== Homo sapiens CA5B, Carbonic anhydrase 5B, mitochondrial ==

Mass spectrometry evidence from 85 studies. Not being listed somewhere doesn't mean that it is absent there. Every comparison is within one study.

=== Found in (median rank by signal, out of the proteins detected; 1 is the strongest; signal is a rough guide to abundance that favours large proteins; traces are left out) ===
* prostate cancer organoids: #700 of 7100 (1 study)
* aortic valve: #1300 of 3800 (1 study)
* articular chondrocytes: #1900 of 7200 (1 study)
* retinal pigment epithelium: #2000 of 7100 (1 study)
* diffuse intrinsic pontine glioma cells: #1500 of 3800 (1 study)
* BT-474 cells: #1900 of 6100 (3 studies, 1400 to 6200)
* adipocytes: #1400 of 3000 (1 study)
* peripheral blood leukocytes: #1700 of 4100 (1 study)
* iPSC-derived retinal pigment epithelium: #2400 of 7600 (1 study)
* synovial membrane: #2400 of 7000 (1 study)
* cartilage chondrocytes: #1600 of 3100 (1 study)
* temporal artery: #1900 of 4200 (1 study)
* testis: #1400 of 2000 (1 study)
* substantia nigra: #2200 of 5000 (2 studies, 1500 to 2900)
* nasal mucosa: #2000 of 4000 (1 study)
* brainstem: #2200 of 4000 (1 study)
* cultured adipocytes: #2700 of 6000 (1 study)
* occipital artery: #2300 of 4200 (1 study)
* AML cells: #2800 of 6000 (1 study)
* mitral valve: #2000 of 3000 (1 study)
* memory T cells: #2700 of 5500 (1 study)
* 22Rv1 cells: #2700 of 5100 (1 study)
* mobilized peripheral blood CD34+ cells: #3400 of 8300 (1 study)
* T cells: #2900 of 5300 (2 studies, 2600 to 3200)
* leukemic stem/progenitor cells: #3600 of 7800 (1 study)
* thoracic aorta: #3400 of 6800 (1 study)
* synovial fibroblasts: #3300 of 6000 (1 study)
* pancreatic cancer cells: #3500 of 6300 (1 study)
* MCF-7 cells: #3900 of 7600 (5 studies, 2200 to 5700)
* CD4+CCR6+ T cells: #3300 of 5000 (1 study)
* PC-3 cells: #4000 of 7600 (3 studies, 2900 to 4900)
* pancreatic islets: #3200 of 4700 (1 study)
* PANC-1 cells: #4000 of 7200 (2 studies, 3700 to 4300)
* iPSC-derived cardiomyocytes: #5000 of 11000 (1 study)
* peripheral blood mononuclear cells: #3800 of 6300 (3 studies, 2400 to 4300)
* peripheral blood leukemia cells: #3600 of 5800 (1 study)
* MD55A3 cells: #4300 of 7700 (1 study)
* gingival fibroblasts (Homo sapiens with Human alphaherpesvirus 1): #3500 of 5200 (1 study)
* naive T cells: #3600 of 5400 (1 study)
* SET-2 cells: #3800 of 5900 (1 study)
* Huh7 cells: #4700 of 9100 (2 studies, 3100 to 6300)
* melanoma: #4300 of 7300 (1 study)
* HEK293 cells: #5000 of 9500 (2 studies, 4600 to 5400)
* kidney tubulointerstitium: #4300 of 6800 (1 study)
* HAP1 cells: #4500 of 7100 (3 studies, 3600 to 5900)
* 1321N1 cells: #5600 of 11000 (1 study)
* skin tumor: #4500 of 6500 (1 study)
* mesangial cells: #4600 of 6800 (1 study)
* CD4+ T cells: #5100 of 7700 (1 study)
* SH-SY5Y cells: #5600 of 8400 (1 study)
* aortic endothelial cells: #5700 of 8600 (1 study)
* colorectal tumor: #6100 of 10000 (1 study)
* blood outgrowth endothelial cells: #5800 of 8300 (1 study)
* liver endothelial cells: #5900 of 8400 (1 study)

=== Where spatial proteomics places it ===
* nucleus (UniProt gives mitochondrion): NCI-H2009 cells, NCI-H727 cells
* mitochondrion: NCI-H1975 cells

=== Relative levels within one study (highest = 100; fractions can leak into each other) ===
* MCF7 cells 100, LCC2 cells 54, HCC1569 cells 52, HCC70 cells 44, down to HCC1187 cells 31
* HCC1419 cells 100, MCF7 cells 23, MDA-MB-157 cells 16, T47D cells 13, down to BT-20 cells 11
* A375 cells 100, RPMI-7951 cells 35, SH-4 cells 12, SK-MEL-1 cells 11, down to G-361 cells 3
* KOPN-8 cells 100, SEM cells 59, 697 cells 43, NALM-16 cells 43, down to MOLT-4 cells 8

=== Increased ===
* 6 Gy irradiation (48 h) vs untreated, in PBRM1 knockout cells [human 1BR3-hTERT immortalized fibroblasts]: 3.2-fold (n=2)
* adrenocortical tumour vs normal adrenal tissue [adrenal gland tissue from children]: 1.6-fold (n=32)
* embryoid body differentiation vs undifferentiated stem cells [embryoid bodies differentiated from human HS980 embryonic stem cells vs human HS980 embryonic stem cells]: 2.3-fold (n=3)
* gefitinib-resistant HCC827/GR vs parental HCC827 [human HCC827 lung adenocarcinoma cells]: quantified only in GR resistant (n=3)
* BI03058451 (1 µM, 24 h) vs DMSO [human HEK293 cells]: 2.4-fold (n=3)
* cycloheximide (100 µg/ml, 24 h) vs DMSO [human HEK293 cells]: 2.2-fold (n=3)
* CC-885 (1 µM, 24 h) vs DMSO [human HEK293 cells]: 2.2-fold (n=3)
* chronic heat stress 39 °C for 4 days vs 37 °C, wild type [human HEK293T cells]: 2-fold (n=3)
* chronic heat stress 39 °C for 1 day vs 37 °C, Hsp90α knockout [human HEK293T cells]: 3.2-fold (n=3)
* chronic heat stress 39 °C for 4 days vs 37 °C, Hsp90α knockout [human HEK293T cells]: 3.7-fold (n=3)
* chronic heat stress 39 °C for 1 day vs 37 °C, Hsp90β knockout [human HEK293T cells]: 2.4-fold (n=3)
* chronic heat stress 39 °C for 4 days vs 37 °C, Hsp90β knockout [human HEK293T cells]: 5.2-fold (n=3)
* day 7 of differentiation vs day 0 iPSCs [human Ff-I01 iPSCs differentiated into hepatocyte-like cells in 2D culture]: 4.4-fold (n=3)
* day 9 of differentiation vs day 0 iPSCs [human Ff-I01 iPSCs differentiated into hepatocyte-like cells in 2D culture]: 3.7-fold (n=3)
* day 17 of differentiation vs day 0 iPSCs [human Ff-I01 iPSCs differentiated into hepatocyte-like cells in 2D culture]: 2.5-fold (n=2)
* day 21 of differentiation vs day 0 iPSCs [human Ff-I01 iPSCs differentiated into hepatocyte-like cells in 2D culture]: 4.5-fold (n=3)
* long-term estrogen-deprived (LTED) cells in their own estrogen-free medium vs parental cells in normal medium [human MCF7 breast cancer cells]: 1.9-fold (n=3)
* long-term estrogen deprivation vs parental regular medium [human MCF7 breast cancer cells]: 3.7-fold (n=3)
* RMC-7977 (168 h) vs DMSO [human PANC-1 pancreatic cancer cells]: 2.5-fold (n=3)
* 10 µM TCBPA vs DMSO (8 days) [in vitro differentiated human SGBS adipocytes]: 1.5-fold (n=4)
* differentiation for 10 days vs undifferentiated, wild type [human SH-SY5Y neuroblastoma cells]: 1.5-fold (n=3)

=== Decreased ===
* riboflavin-deficient vs 1 µM riboflavin medium, 96 h [human A375 melanoma cells]: 1.6-fold (n=5)
* riboflavin-deficient vs 1 µM riboflavin medium, 144 h [human A375 melanoma cells]: 1.7-fold (n=5)
* EBV infection (2 days) vs uninfected [primary B cells isolated from human peripheral blood and cultured]: 2.5-fold (n=3)
* EBV infection (4 days) vs uninfected [primary B cells isolated from human peripheral blood and cultured]: 4.1-fold (n=3)
* EBV infection (7 days) vs uninfected [primary B cells isolated from human peripheral blood and cultured]: 4.4-fold (n=3)
* EBV infection (14 days) vs uninfected [primary B cells isolated from human peripheral blood and cultured]: 4.6-fold (n=3)
* EBV infection (28 days) vs uninfected [primary B cells isolated from human peripheral blood and cultured]: 5.4-fold (n=3)
* hypoxia (1% O2, 1 week) vs normoxia (21% O2) [human HEK293 wild-type cells]: 3.3-fold (n=3)
* iPSC 201B7 vs parental dermal fibroblasts [human induced pluripotent stem cells 201B7 vs human dermal fibroblasts HDF1388 in culture]: 5.3-fold (n=3)
* passage 0 vs day 17 of differentiation [human induced pluripotent stem cells differentiated into keratinocytes in culture]: 7.5-fold (n=5)
* tamoxifen-resistant (TAMR) cells with 4-hydroxytamoxifen vs parental cells in normal medium [human MCF7 breast cancer cells]: quantified only in parental (n=3)
* cisplatin-resistant vs cisplatin-sensitive [human MDA-MB-231 triple-negative breast cancer cells]: 1.5-fold (n=3)
* 12 h after enzymatic dissociation vs undissociated monolayer [human induced pluripotent stem cell-derived retinal pigment epithelium monolayers]: 1.3-fold (n=3)
* 48 h after enzymatic dissociation vs undissociated monolayer [human induced pluripotent stem cell-derived retinal pigment epithelium monolayers]: 2-fold (n=3)
* reconditioning with whole blood vs decellularized [tissue-engineered human veins]: 1.7-fold (n=15)

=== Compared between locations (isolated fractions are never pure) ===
* membrane/organelle fraction vs cytosol, resting cells [Homo sapiens CD4+ T cells]: 3.9-fold higher (n=3)
* FOXJ1-positive vs FOXJ1-negative epithelium [laser-microdissected epithelial cells from human fallopian tube lesions and high-grade serous carcinoma]: 1.5-fold higher (n=25)
* fibroblast-like synoviocytes vs mesenchymal stromal cells [Homo sapiens]: 4.7-fold higher (n=5)